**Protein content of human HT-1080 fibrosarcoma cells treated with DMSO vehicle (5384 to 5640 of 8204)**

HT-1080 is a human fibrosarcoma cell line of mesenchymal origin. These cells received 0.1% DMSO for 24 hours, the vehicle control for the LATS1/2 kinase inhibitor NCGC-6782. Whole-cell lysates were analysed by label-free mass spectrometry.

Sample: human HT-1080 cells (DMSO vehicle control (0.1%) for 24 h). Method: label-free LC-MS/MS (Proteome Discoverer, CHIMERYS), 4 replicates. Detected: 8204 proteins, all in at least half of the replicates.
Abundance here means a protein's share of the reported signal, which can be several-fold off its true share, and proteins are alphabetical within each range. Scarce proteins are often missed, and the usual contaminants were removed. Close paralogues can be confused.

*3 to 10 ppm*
Symbol	Name
ABCC5	ATP-binding cassette sub-family C member 5
ABHD6	Monoacylglycerol lipase ABHD6
ABRAXAS1	BRCA1-A complex subunit Abraxas 1
ACOT1	Acyl-coenzyme A thioesterase 1
ACOT8	Acyl-coenzyme A thioesterase 8
ACTR1B	Beta-centractin
ADA	Adenosine deaminase
ADCY9	Adenylate cyclase type 9
ADNP2	Activity-dependent neuroprotector homeobox protein 2
AHR	Aryl hydrocarbon receptor
AKAP10	A-kinase anchor protein 10, mitochondrial
ALG9	Alpha-1,2-mannosyltransferase ALG9
ALKBH8	tRNA (carboxymethyluridine(34)-5-O)-methyltransferase ALKBH8
ANAPC10	Anaphase-promoting complex subunit 10
ANKRD27	Ankyrin repeat domain-containing protein 27
AP1S2	AP-1 complex subunit sigma-2
APH1A	Gamma-secretase subunit APH-1A
APOBEC3G	DNA dC->dU-editing enzyme APOBEC-3G
APOE	Apolipoprotein E
AREL1	Apoptosis-resistant E3 ubiquitin protein ligase 1
ARHGAP22	Rho GTPase-activating protein 22
ARHGEF17	Rho guanine nucleotide exchange factor 17
ASRGL1	Isoaspartyl peptidase/L-asparaginase
ATF7	Cyclic AMP-dependent transcription factor ATF-7
ATG101	Autophagy-related protein 101
AUH	Methylglutaconyl-CoA hydratase, mitochondrial
B4GALT7	Beta-1,4-galactosyltransferase 7
BCL2L12	Bcl-2-like protein 12
BCL7C	B-cell CLL/lymphoma 7 protein family member C
BCOR	BCL-6 corepressor
BMPR1A	Bone morphogenetic protein receptor type-1A
BOLA1	BolA-like protein 1
BRK1	Protein BRICK1
BRPF3	Bromodomain and PHD finger-containing protein 3
C19orf25	UPF0449 protein C19orf25
C19orf47	Uncharacterized protein C19orf47
CA14	Carbonic anhydrase 14
CALCOCO1	Calcium-binding and coiled-coil domain-containing protein 1
CARNMT1	Carnosine N-methyltransferase
CASP7	Caspase-7
CASP8AP2	CASP8-associated protein 2
CCDC14	Coiled-coil domain-containing protein 14
CDCA5	Sororin
CEP135	Centrosomal protein of 135 kDa
CHCHD6	MICOS complex subunit MIC25
CHML	Rab proteins geranylgeranyltransferase component A 2
CHSY1	Chondroitin sulfate synthase 1
CMTR2	Cap-specific mRNA (nucleoside-2'-O-)-methyltransferase 2
COL6A2	Collagen alpha-2(VI) chain
COMMD8	COMM domain-containing protein 8
COQ7	NADPH-dependent 3-demethoxyubiquinone 3-hydroxylase, mitochondrial
COX11	Cytochrome c oxidase assembly protein COX11, mitochondrial
COX18	Cytochrome c oxidase assembly protein COX18, mitochondrial
CROCC	Rootletin
CSNK1D	Casein kinase I isoform delta
CSNK1G1	Casein kinase I isoform gamma-1
CSRP2	Cysteine and glycine-rich protein 2
CTDNEP1	CTD nuclear envelope phosphatase 1
DAGLB	Diacylglycerol lipase-beta
DCTN6	Dynactin subunit 6
DCTPP1	dCTP pyrophosphatase 1
DGKE	Diacylglycerol kinase epsilon
DPH6	Diphthine--ammonia ligase
DUS2	tRNA-dihydrouridine(20) synthase [NAD(P)+]-like
DYNLT3	Dynein light chain Tctex-type 3
DYRK1A	Dual specificity tyrosine-phosphorylation-regulated kinase 1A
EIF5A2	Eukaryotic translation initiation factor 5A-2
ELP5	Elongator complex protein 5
EPC2	Enhancer of polycomb homolog 2
ERCC6	DNA excision repair protein ERCC-6
EVI2B	Protein EVI2B
F2R	Proteinase-activated receptor 1
FAM234B	Protein FAM234B
FAR2	Fatty acyl-CoA reductase 2
FBXO17	F-box only protein 17
FBXW11	F-box/WD repeat-containing protein 11
FEM1B	Protein fem-1 homolog B
FIGNL1	Fidgetin-like protein 1
FLAD1	FAD synthase
FLVCR1	Choline/ethanolamine transporter FLVCR1
FRMD8	FERM domain-containing protein 8
FSD1	Fibronectin type III and SPRY domain-containing protein 1
FUCA1	Tissue alpha-L-fucosidase
GPALPP1	GPALPP motifs-containing protein 1
GPATCH11	G patch domain-containing protein 11
GPC6	Glypican-6
GPR108	Protein GPR108
GSE1	Genetic suppressor element 1
GZF1	GDNF-inducible zinc finger protein 1
HERC1	Probable E3 ubiquitin-protein ligase HERC1
HIF1A	Hypoxia-inducible factor 1-alpha
HSD17B7	3-keto-steroid reductase/17-beta-hydroxysteroid dehydrogenase 7
IFIT1	Antiviral innate immune response effector IFIT1
IFT74	Intraflagellar transport protein 74 homolog
IGSF3	Immunoglobulin superfamily member 3
ING1	Inhibitor of growth protein 1
INPP5K	Inositol polyphosphate 5-phosphatase K
ITGB4	Integrin beta-4
JPH1	Junctophilin-1
JUNB	Transcription factor JunB
KCMF1	E3 ubiquitin-protein ligase KCMF1
KCTD3	BTB/POZ domain-containing protein KCTD3
KDM4B	Lysine-specific demethylase 4B
KLHL11	Kelch-like protein 11
KLHL42	Kelch-like protein 42
LAMTOR5	Ragulator complex protein LAMTOR5
LRRC8D	Volume-regulated anion channel subunit LRRC8D
LYSMD2	LysM and putative peptidoglycan-binding domain-containing protein 2
MAFF	Transcription factor MafF
MAGEA1	Melanoma-associated antigen 1
MAGI3	Membrane-associated guanylate kinase, WW and PDZ domain-containing protein 3
MAP2K6	Dual specificity mitogen-activated protein kinase kinase 6
MAPRE2	Microtubule-associated protein RP/EB family member 2
MBIP	MAP3K12-binding inhibitory protein 1
MED13L	Mediator of RNA polymerase II transcription subunit 13-like
MED19	Mediator of RNA polymerase II transcription subunit 19
MED25	Mediator of RNA polymerase II transcription subunit 25
METTL2B	tRNA N(3)-cytidine methyltransferase METTL2B
MFSD5	Molybdate-anion transporter
MINK1	Misshapen-like kinase 1
MLLT10	Protein AF-10
MRFAP1	MORF4 family-associated protein 1
MT-ND2	NADH-ubiquinone oxidoreductase chain 2
MTFR1	Mitochondrial fission regulator 1
MTFR1L	Mitochondrial fission regulator 1-like
MTG2	Mitochondrial ribosome-associated GTPase 2
MTM1	Myotubularin
MTMR9	Myotubularin-related protein 9
MTNAP1	Mitochondrial nucleoid-associated protein 1
NAA40	N-alpha-acetyltransferase 40
NAA80	N-alpha-acetyltransferase 80
NBEA	Neurobeachin
NDE1	Nuclear distribution protein nudE homolog 1
NFKBIB	NF-kappa-B inhibitor beta
NFYA	Nuclear transcription factor Y subunit alpha
NKIRAS1	NF-kappa-B inhibitor-interacting Ras-like protein 1
NUDT15	Nucleotide triphosphate diphosphatase NUDT15
NUDT2	Bis(5'-nucleosyl)-tetraphosphatase [asymmetrical]
NUMBL	Numb-like protein
NXT2	NTF2-related export protein 2
ORC6	Origin recognition complex subunit 6
OTUD7B	OTU domain-containing protein 7B
PAM	Peptidyl-glycine alpha-amidating monooxygenase
PCDH1	Protocadherin-1
PDCD2L	Programmed cell death protein 2-like
PDCL	Phosducin-like protein
PDSS1	All trans-polyprenyl-diphosphate synthase PDSS1
PEG3	Paternally-expressed gene 3 protein
PEX19	Peroxisomal biogenesis factor 19
PHF19	PHD finger protein 19
PIP4P1	Type 1 phosphatidylinositol 4,5-bisphosphate 4-phosphatase
PLCH1	1-phosphatidylinositol 4,5-bisphosphate phosphodiesterase eta-1
PLEKHF2	Pleckstrin homology domain-containing family F member 2
PPP1R11	E3 ubiquitin-protein ligase PPP1R11
PPP2R5A	Serine/threonine-protein phosphatase 2A 56 kDa regulatory subunit alpha isoform
PRCC	Proline-rich protein PRCC
PRDM10	PR domain zinc finger protein 10
PRR12	Proline-rich protein 12
PRR14L	Protein PRR14L
PRUNE1	Exopolyphosphatase PRUNE1
PTGS2	Prostaglandin G/H synthase 2
PUS7L	Pseudouridylate synthase PUS7L
PXDN	Peroxidasin homolog
PXMP2	Peroxisomal membrane protein 2
RAB4A	Ras-related protein Rab-4A
RAB6D	Ras-related protein Rab-6D
RABGAP1L	Rab GTPase-activating protein 1-like
RAD51C	DNA repair protein RAD51 homolog 3
RAD54B	DNA repair and recombination protein RAD54B
RAP2C	Ras-related protein Rap-2c
RASGRF2	Ras-specific guanine nucleotide-releasing factor 2
RBBP9	Serine hydrolase RBBP9
RECQL4	ATP-dependent DNA helicase Q4
REPIN1	DNA-binding protein REPIN1
RMI1	RecQ-mediated genome instability protein 1
RNASET2	Ribonuclease T2
RNF123	E3 ubiquitin-protein ligase RNF123
RNF149	E3 ubiquitin-protein ligase RNF149
RNF7	RING-box protein 2
RPAP2	Putative RNA polymerase II subunit B1 CTD phosphatase RPAP2
RPP25L	Ribonuclease P protein subunit p25-like protein
RPS6KC1	Ribosomal protein S6 kinase delta-1
RRN3	RNA polymerase I-specific transcription initiation factor RRN3
SERPINB2	Plasminogen activator inhibitor 2
SFT2D3	Vesicle transport protein SFT2C
SHROOM2	Protein Shroom2
SKP2	S-phase kinase-associated protein 2
SLC25A14	Brain mitochondrial carrier protein 1
SLC25A40	Mitochondrial glutathione transporter SLC25A40
SLC7A2	Cationic amino acid transporter 2
SLC9A1	Sodium/hydrogen exchanger 1
SLCO4A1	Solute carrier organic anion transporter family member 4A1
SLX4	Structure-specific endonuclease subunit SLX4
SMURF1	E3 ubiquitin-protein ligase SMURF1
SNAP47	Synaptosomal-associated protein 47
SNAPIN	SNARE-associated protein Snapin
SNX15	Sorting nexin-15
SNX25	Sorting nexin-25
SRPX	Sushi repeat-containing protein SRPX
STARD7	StAR-related lipid transfer protein 7, mitochondrial
STK17A	Serine/threonine-protein kinase 17A
STX17	Syntaxin-17
SULT1A4	Sulfotransferase 1A4
SURF2	Surfeit locus protein 2
SYF2	Pre-mRNA-splicing factor SYF2
TAB2	TGF-beta-activated kinase 1 and MAP3K7-binding protein 2
TAF7	Transcription initiation factor TFIID subunit 7
TBC1D1	TBC1 domain family member 1
TBL1X	F-box-like/WD repeat-containing protein TBL1X
TBP	TATA-box-binding protein
TENT2	Poly(A) RNA polymerase GLD2
THEM4	Acyl-coenzyme A thioesterase THEM4
TLCD3A	TLC domain-containing protein 3A
TLE1	Transducin-like enhancer protein 1
TM7SF3	Transmembrane 7 superfamily member 3
TMEM177	Transmembrane protein 177
TMEM9B	Transmembrane protein 9B
TNFRSF1A	Tumor necrosis factor receptor superfamily member 1A
TNIK	TRAF2 and NCK-interacting protein kinase
TPRKB	EKC/KEOPS complex subunit TPRKB
TRADD	Tumor necrosis factor receptor type 1-associated DEATH domain protein
TRAPPC9	Trafficking protein particle complex subunit 9
TRIM16	Tripartite motif-containing protein 16
TRMT61B	tRNA (adenine(58)-N(1))-methyltransferase, mitochondrial
TRPS1	Zinc finger transcription factor Trps1
TSC22D4	TSC22 domain family protein 4
TSEN15	tRNA-splicing endonuclease subunit Sen15
TSEN54	tRNA-splicing endonuclease subunit Sen54
TTC39C	Tetratricopeptide repeat protein 39C
TTC7B	Tetratricopeptide repeat protein 7B
TXNDC11	Thioredoxin domain-containing protein 11
UNK	RING finger protein unkempt homolog
USF2	Upstream stimulatory factor 2
USP54	Ubiquitin carboxyl-terminal hydrolase 54
UTP23	rRNA-processing protein UTP23 homolog
VAMP2	Vesicle-associated membrane protein 2
WASHC3	WASH complex subunit 3
WDR13	WD repeat-containing protein 13
WDR20	WD repeat-containing protein 20
WDR41	WD repeat-containing protein 41
WDR45B	WD repeat domain phosphoinositide-interacting protein 3
WRAP53	Telomerase Cajal body protein 1
WRAP73	WD repeat-containing protein WRAP73
WRN	Bifunctional 3'-5' exonuclease/ATP-dependent helicase WRN
YBEY	Endoribonuclease YbeY
ZBTB40	Zinc finger and BTB domain-containing protein 40
ZBTB8OS	Protein archease
ZCCHC7	Zinc finger CCHC domain-containing protein 7
ZCCHC9	Zinc finger CCHC domain-containing protein 9
ZDHHC20	Palmitoyltransferase ZDHHC20
ZEB1	Zinc finger E-box-binding homeobox 1
ZFP36L1	mRNA decay activator protein ZFP36L1
ZFYVE19	Abscission/NoCut checkpoint regulator
ZNF346	Zinc finger protein 346
ZNF532	Zinc finger protein 532
ZSWIM8	Zinc finger SWIM domain-containing protein 8
ZYG11B	Protein zyg-11 homolog B